**Dolichyl-diphosphooligosaccharide--protein glycotransferase (APZ42_015494), Daphnia magna**

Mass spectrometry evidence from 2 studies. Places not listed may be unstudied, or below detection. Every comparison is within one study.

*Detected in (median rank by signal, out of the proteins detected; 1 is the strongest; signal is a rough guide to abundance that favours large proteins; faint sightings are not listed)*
• gut; rank 920 of 5000 (1 study)
• whole body; rank 940 of 4400 (1 study)
• whole organism; rank 750 of 2300 (1 study)